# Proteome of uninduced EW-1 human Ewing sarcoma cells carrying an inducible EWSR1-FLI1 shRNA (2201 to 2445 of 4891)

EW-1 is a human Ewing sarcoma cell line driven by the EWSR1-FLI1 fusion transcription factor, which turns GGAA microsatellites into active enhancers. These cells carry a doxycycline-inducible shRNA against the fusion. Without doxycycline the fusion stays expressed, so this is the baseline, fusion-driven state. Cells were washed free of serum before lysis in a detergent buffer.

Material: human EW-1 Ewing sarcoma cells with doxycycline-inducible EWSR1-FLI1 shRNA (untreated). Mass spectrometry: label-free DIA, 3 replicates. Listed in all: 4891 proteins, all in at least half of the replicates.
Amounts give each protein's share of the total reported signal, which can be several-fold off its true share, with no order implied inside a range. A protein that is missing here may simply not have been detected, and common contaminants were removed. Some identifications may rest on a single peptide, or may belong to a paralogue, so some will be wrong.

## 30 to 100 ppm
Protein AATF (AATF) [Q9NY61]; Palmitoyl-protein thioesterase ABHD10, mitochondrial (ABHD10) [Q9NUJ1]; Arf-GAP with coiled-coil, ANK repeat and PH domain-containing protein 2 (ACAP2) [Q15057]; Medium-chain acyl-CoA ligase ACSF2, mitochondrial (ACSF2) [Q96CM8]; Gamma-adducin (ADD3) [Q9UEY8]; ATPase family gene 2 protein homolog A (AFG2A) [Q8NB90]; ATPase family gene 2 protein homolog B (AFG2B) [Q9BVQ7]; Type-1 angiotensin II receptor-associated protein (AGTRAP) [Q6RW13]; Protein AHNAK2 (AHNAK2) [Q8IVF2]; Adenylate kinase isoenzyme 5 (AK5) [Q9Y6K8]; A-kinase anchor protein 12 (AKAP12) [Q02952]; Delta-1-pyrroline-5-carboxylate dehydrogenase, mitochondrial (ALDH4A1) [P30038]; AP-2 complex subunit sigma (AP2S1) [P53680]; Acylamino-acid-releasing enzyme (APEH) [P13798]; AT-rich interactive domain-containing protein 2 (ARID2) [Q68CP9]; Set1/Ash2 histone methyltransferase complex subunit ASH2 (ASH2L) [Q9UBL3]; Outer mitochondrial transmembrane helix translocase (ATAD1) [Q8NBU5]; Phospholipid-transporting ATPase IG (ATP11C) [Q8NB49]; Sarcoplasmic/endoplasmic reticulum calcium ATPase 3 (ATP2A3) [Q93084]; ATP synthase peripheral stalk subunit d, mitochondrial (ATP5PD) [O75947]; V-type proton ATPase subunit d 1 (ATP6V0D1) [P61421]; V-type proton ATPase subunit G 1 (ATP6V1G1) [O75348]; V-type proton ATPase subunit H (ATP6V1H) [Q9UI12].
Barrier-to-autointegration factor (BANF1) [O75531]; Voltage-dependent calcium channel subunit alpha-2/delta-1 (CACNA2D1) [P54289]; Caspase-3 (CASP3) [P42574]; Carbonyl reductase [NADPH] 3 (CBR3) [O75828]; Cyclin-dependent kinase 4 (CDK4) [P11802]; Protein CDV3 homolog (CDV3) [Q9UKY7]; Centrosomal protein of 290 kDa (CEP290) [O15078]; Centrosome-associated protein 350 (CEP350) [Q5VT06]; Cingulin (CGN) [Q9P2M7]; Small ribosomal subunit protein mS37 (CHCHD1) [Q96BP2]; Chromodomain-helicase-DNA-binding protein 8 (CHD8) [Q9HCK8]; Chromatin target of PRMT1 protein (CHTOP) [Q9Y3Y2]; Lipid scramblase CLPTM1L (CLPTM1L) [Q96KA5]; Protein CMSS1 (CMSS1) [Q9BQ75]; COP9 signalosome complex subunit 7a (COPS7A) [Q9UBW8]; CTP synthase 2 (CTPS2) [Q9NRF8]; Lysosomal protective protein (CTSA) [P10619]; Pre-mRNA-splicing factor CWC25 homolog (CWC25) [Q9NXE8]; Lanosterol 14-alpha demethylase (CYP51A1) [Q16850]; Lipoamide acyltransferase component of branched-chain alpha-keto acid dehydrogenase complex, mitochondrial (DBT) [P11182]; Serine/threonine-protein kinase DCLK1 (DCLK1) [O15075]; DCN1-like protein 1 (DCUN1D1) [Q96GG9]; Probable ATP-dependent RNA helicase DDX20 (DDX20) [Q9UHI6].
ATP-dependent RNA helicase DDX3Y (DDX3Y) [O15523]; Probable ATP-dependent RNA helicase DDX49 (DDX49) [Q9Y6V7]; Decreased expression in renal and prostate cancer protein (DERPC) [P0CG12]; Probable ATP-dependent RNA helicase DHX34 (DHX34) [Q14147]; Disco-interacting protein 2 homolog B (DIP2B) [Q9P265]; Disks large homolog 1 (DLG1) [Q12959]; 5-hydroxymethyl-dUMP N-hydrolase (DNPH1) [O43598]; Dedicator of cytokinesis protein 7 (DOCK7) [Q96N67]; Dolichol-phosphate mannosyltransferase subunit 1 (DPM1) [O60762]; D-aminoacyl-tRNA deacylase 1 (DTD1) [Q8TEA8]; Enhancer of mRNA-decapping protein 3 (EDC3) [Q96F86]; Translation initiation factor eIF2B subunit alpha (EIF2B1) [Q14232]; Translation initiation factor eIF2B subunit beta (EIF2B2) [P49770]; Elongin-B (ELOB) [Q15370]; Erbin (ERBIN) [Q96RT1]; Endoplasmic reticulum-Golgi intermediate compartment protein 1 (ERGIC1) [Q969X5]; Endoplasmic reticulum-Golgi intermediate compartment protein 3 (ERGIC3) [Q9Y282]; Enhancer of rudimentary homolog (ERH) [P84090]; N-acetyltransferase ESCO1 (ESCO1) [Q5FWF5]; Exocyst complex component 3 (EXOC3) [O60645]; Exosome complex component CSL4 (EXOSC1) [Q9Y3B2]; Exosome complex component RRP43 (EXOSC8) [Q96B26]; Fanconi anemia group I protein (FANCI) [Q9NVI1].
FAST kinase domain-containing protein 5, mitochondrial (FASTKD5) [Q7L8L6]; Fibrillin-2 (FBN2) [P35556]; NADPH:adrenodoxin oxidoreductase, mitochondrial (FDXR) [P22570]; Peptidyl-prolyl cis-trans isomerase FKBP10 (FKBP10) [Q96AY3]; Fragile X messenger ribonucleoprotein 1 (FMR1) [Q06787]; Galactokinase (GALK1) [P51570]; Glyceraldehyde-3-phosphate dehydrogenase, testis-specific (GAPDHS) [O14556]; Beta-galactosidase (GLB1) [P16278]; GMP reductase 2 (GMPR2) [Q9P2T1]; Guanine nucleotide-binding protein-like 1 (GNL1) [P36915]; Golgin subfamily A member 3 (GOLGA3) [Q08378]; Probable glutathione peroxidase 8 (GPX8) [Q8TED1]; Glutathione S-transferase kappa 1 (GSTK1) [Q9Y2Q3]; Histone H1.10 (H1-10) [Q92522]; Probable E3 ubiquitin-protein ligase HERC4 (HERC4) [Q5GLZ8]; Porphobilinogen deaminase (HMBS) [P08397]; High mobility group nucleosome-binding domain-containing protein 5 (HMGN5) [P82970]; Intercellular adhesion molecule 1 (ICAM1) [P05362]; Isocitrate dehydrogenase [NAD] subunit gamma, mitochondrial (IDH3G) [P51553]; Tyrosine-protein kinase ITK/TSK (ITK) [Q08881]; Junctional adhesion molecule C (JAM3) [Q9BX67]; Jupiter microtubule associated homolog 1 (JPT1) [Q9UK76]; Junction plakoglobin (JUP) [P14923].
KN motif and ankyrin repeat domain-containing protein 3 (KANK3) [Q6NY19]; Lysine-specific demethylase 2A (KDM2A) [Q9Y2K7]; Kinesin-like protein KIF1B (KIF1B) [O60333]; Kinesin-like protein KIF22 (KIF22) [Q14807]; LEM domain-containing protein 2 (LEMD2) [Q8NC56]; LIM and cysteine-rich domains protein 1 (LMCD1) [Q9NZU5]; Alpha-2-macroglobulin receptor-associated protein (LRPAP1) [P30533]; Leucine-rich repeat-containing protein 41 (LRRC41) [Q15345]; Acyl-protein thioesterase 2 (LYPLA2) [O95372]; Microtubule-associated protein 1S (MAP1S) [Q66K74]; MAP7 domain-containing protein 1 (MAP7D1) [Q3KQU3]; Mediator of RNA polymerase II transcription subunit 4 (MED4) [Q9NPJ6]; RNA N(6)-adenosine-methyltransferase METTL16 (METTL16) [Q86W50]; Mitofusin-2 (MFN2) [O95140]; MICAL-like protein 1 (MICALL1) [Q8N3F8]; ER membrane protein complex subunit 5 (MMGT1) [Q8N4V1]; Mannose-P-dolichol utilization defect 1 protein (MPDU1) [O75352]; Large ribosomal subunit protein uL14m (MRPL14) [Q6P1L8]; Large ribosomal subunit protein uL22m (MRPL22) [Q9NWU5]; Large ribosomal subunit protein mL39 (MRPL39) [Q9NYK5]; Large ribosomal subunit protein mL46 (MRPL46) [Q9H2W6]; Large ribosomal subunit protein uL29m (MRPL47) [Q9HD33]; Large ribosomal subunit protein mL49 (MRPL49) [Q13405].
Large ribosomal subunit protein mL62 (MRPL58) [Q14197]; Large ribosomal subunit protein bL9m (MRPL9) [Q9BYD2]; Small ribosomal subunit protein bS16m (MRPS16) [Q9Y3D3]; Large ribosomal subunit protein mL66 (MRPS18A) [Q9NVS2]; Small ribosomal subunit protein mS40 (MRPS18B) [Q9Y676]; Small ribosomal subunit protein mS31 (MRPS31) [Q92665]; Small ribosomal subunit protein uS5m (MRPS5) [P82675]; Small ribosomal subunit protein uS7m (MRPS7) [Q9Y2R9]; Translation initiation factor IF-2, mitochondrial (MTIF2) [P46199]; Poly(A) RNA polymerase, mitochondrial (MTPAP) [Q9NVV4]; Metaxin-1 (MTX1) [Q13505]; Metaxin-2 (MTX2) [O75431]; Diphosphomevalonate decarboxylase (MVD) [P53602]; Myelin expression factor 2 (MYEF2) [Q9P2K5]; Unconventional myosin-Ib (MYO1B) [O43795]; Unconventional myosin-Vc (MYO5C) [Q9NQX4]; Protein NDRG3 (NDRG3) [Q9UGV2]; Na(+)/H(+) exchange regulatory cofactor NHE-RF2 (NHERF2) [Q15599]; NIF3-like protein 1 (NIF3L1) [Q9GZT8]; Ninein (NIN) [Q8N4C6]; Cytosolic purine 5'-nucleotidase (NT5C2) [P49902]; Oxidized purine nucleoside triphosphate hydrolase (NUDT1) [P36639]; Nucleoporin p58/p45 (NUP58) [Q9BVL2].
Oxidoreductase NAD-binding domain-containing protein 1 (OXNAD1) [Q96HP4]; Palladin (PALLD) [Q8WX93]; Poly(A) polymerase alpha (PAPOLA) [P51003]; PCI domain-containing protein 2 (PCID2) [Q5JVF3]; Pericentrin (PCNT) [O95613]; Phosducin-like protein 3 (PDCL3) [Q9H2J4]; Pyruvate dehydrogenase protein X component, mitochondrial (PDHX) [O00330]; Pyruvate dehydrogenase phosphatase regulatory subunit, mitochondrial (PDPR) [Q8NCN5]; Protein pelota homolog (PELO) [Q9BRX2]; Phosphorylated adapter RNA export protein (PHAX) [Q9H814]; Phosphatidylinositol 4-kinase alpha (PI4KA) [P42356]; Phosphatidylinositol-binding clathrin assembly protein (PICALM) [Q13492]; Phosphatidylinositol 4-phosphate 3-kinase C2 domain-containing subunit alpha (PIK3C2A) [O00443]; RNA-binding protein PNO1 (PNO1) [Q9NRX1]; Protein O-glucosyltransferase 3 (POGLUT3) [Q7Z4H8]; DNA-directed RNA polymerase II subunit RPB3 (POLR2C) [P19387]; Inositol hexakisphosphate and diphosphoinositol-pentakisphosphate kinase 2 (PPIP5K2) [O43314]; Calcineurin subunit B type 1 (PPP3R1) [P63098]; Serine/threonine-protein phosphatase 6 catalytic subunit (PPP6C) [O00743]; Serine/threonine-protein phosphatase 6 regulatory subunit 1 (PPP6R1) [Q9UPN7]; Guanine nucleotide-exchange factor SEC12 (PREB) [Q9HCU5]; DNA primase large subunit (PRIM2) [P49643]; Protein kinase C alpha type (PRKCA) [P17252].
Protein kinase C iota type (PRKCI) [P41743]; Phosphoribosyl pyrophosphate synthase-associated protein 1 (PRPSAP1) [Q14558]; Phosphoribosyl pyrophosphate synthase-associated protein 2 (PRPSAP2) [O60256]; Proteasome assembly chaperone 2 (PSMG2) [Q969U7]; Tyrosine-protein phosphatase non-receptor type 23 (PTPN23) [Q9H3S7]; Peptidyl-tRNA hydrolase 2, mitochondrial (PTRH2) [Q9Y3E5]; Pumilio homolog 1 (PUM1) [Q14671]; KH domain-containing RNA-binding protein QKI (QKI) [Q96PU8]; Queuine tRNA-ribosyltransferase catalytic subunit 1 (QTRT1) [Q9BXR0]; Ras-related protein Rab-1B (RAB1B) [Q9H0U4]; Rab3 GTPase-activating protein catalytic subunit (RAB3GAP1) [Q15042]; Ras-related protein Rab-5A (RAB5A) [P20339]; Geranylgeranyl transferase type-2 subunit alpha (RABGGTA) [Q92696]; Ras-associated and pleckstrin homology domains-containing protein 1 (RAPH1) [Q70E73]; Retinoblastoma-associated protein (RB1) [P06400]; RNA-binding protein 15 (RBM15) [Q96T37]; RNA-binding protein 4 (RBM4) [Q9BWF3]; RNA-binding protein 42 (RBM42) [Q9BTD8]; RNA 3'-terminal phosphate cyclase-like protein (RCL1) [Q9Y2P8]; RalBP1-associated Eps domain-containing protein 1 (REPS1) [Q96D71]; Oligoribonuclease, mitochondrial (REXO2) [Q9Y3B8]; Guanine nucleotide exchange factor subunit RIC1 (RIC1) [Q4ADV7]; Ribonuclease H2 subunit A (RNASEH2A) [O75792].
mRNA cap guanine-N(7) methyltransferase (RNMT) [O43148]; Small ribosomal subunit protein uS14 (RPS29) [P62273]; RNA 3'-terminal phosphate cyclase (RTCA) [O00442]; RNA polymerase-associated protein RTF1 homolog (RTF1) [Q92541]; Replication termination factor 2 (RTF2) [Q9BY42]; Phosphatidylinositol-3-phosphatase SAC1 (SACM1L) [Q9NTJ5]; Protein transport protein Sec24A (SEC24A) [O95486]; Translocation protein SEC62 (SEC62) [Q99442]; Protein adenylyltransferase SelO, mitochondrial (SELENOO) [Q9BVL4]; Sphingosine-1-phosphate lyase 1 (SGPL1) [O95470]; Endophilin-B1 (SH3GLB1) [Q9Y371]; Serine hydroxymethyltransferase, cytosolic (SHMT1) [P34896]; Sedoheptulokinase (SHPK) [Q9UHJ6]; Neutral amino acid transporter B(0) (SLC1A5) [Q15758]; Long-chain fatty acid transport protein 4 (SLC27A4) [Q6P1M0]; Solute carrier family 2, facilitated glucose transporter member 6 (SLC2A6) [Q9UGQ3]; Pre-mRNA-splicing factor SLU7 (SLU7) [O95391]; SWI/SNF complex subunit SMARCC2 (SMARCC2) [Q8TAQ2]; Sorting nexin-3 (SNX3) [O60493]; Sorting nexin-6 (SNX6) [Q9UNH7]; SPARC (SPARC) [P09486]; Sorcin (SRI) [P30626]; Hsc70-interacting protein (ST13) [P50502].
Striatin (STRN) [O43815]; Surfeit locus protein 6 (SURF6) [O75683]; Translational activator of cytochrome c oxidase 1 (TACO1) [Q9BSH4]; TBC1 domain family member 4 (TBC1D4) [O60343]; TBC1 domain family member 9B (TBC1D9B) [Q66K14]; Tubulin-specific chaperone C (TBCC) [Q15814]; Tubulin-specific chaperone E (TBCE) [Q15813]; THO complex subunit 3 (THOC3) [Q96J01]; Cytotoxic granule associated RNA binding protein TIA1 (TIA1) [P31483]; Triokinase/FMN cyclase (TKFC) [Q3LXA3]; Putative divalent cation/proton antiporter TMEM165 (TMEM165) [Q9HC07]; Transmembrane protein 65 (TMEM65) [Q6PI78]; Tropomyosin alpha-1 chain (TPM1) [P09493]; Tripeptidyl-peptidase 1 (TPP1) [O14773]; Multifunctional methyltransferase subunit TRM112-like protein (TRMT112) [Q9UI30]; tRNA (guanine(27)-N(2))-dimethyltransferase (TRMT1L) [Q7Z2T5]; tRNA (adenine(58)-N(1))-methyltransferase non-catalytic subunit TRM6 (TRMT6) [Q9UJA5]; Tumor susceptibility gene 101 protein (TSG101) [Q99816]; Translocator protein (TSPO) [P30536]; NEDD8-activating enzyme E1 catalytic subunit (UBA3) [Q8TBC4]; Ubiquitin-conjugating enzyme E2 C (UBE2C) [O00762]; Ubiquitin conjugation factor E4 B (UBE4B) [O95155]; Ubiquitin-like domain-containing CTD phosphatase 1 (UBLCP1) [Q8WVY7].
Ubiquitin carboxyl-terminal hydrolase 24 (USP24) [Q9UPU5]; Ubiquitin carboxyl-terminal hydrolase 9X (USP9X) [Q93008]; Vacuolar protein sorting-associated protein 18 homolog (VPS18) [Q9P253]; Vacuolar protein sorting-associated protein 26B (VPS26B) [Q4G0F5]; Vacuolar protein sorting-associated protein 4A (VPS4A) [Q9UN37]; WD repeat-containing protein 75 (WDR75) [Q8IWA0]; WD repeat-containing protein 82 (WDR82) [Q6UXN9]; Pre-mRNA-splicing factor SYF1 (XAB2) [Q9HCS7]; Exportin-4 (XPO4) [Q9C0E2]; YTH domain-containing family protein 3 (YTHDF3) [Q7Z739]; Zinc finger CCCH domain-containing protein 4 (ZC3H4) [Q9UPT8]; Zinc finger protein 512 (ZNF512) [Q96ME7]; E3 ubiquitin-protein ligase ZNF598 (ZNF598) [Q86UK7]; Box C/D snoRNA protein 1 (ZNHIT6) [Q9NWK9]; Zinc finger Ran-binding domain-containing protein 2 (ZRANB2) [O95218].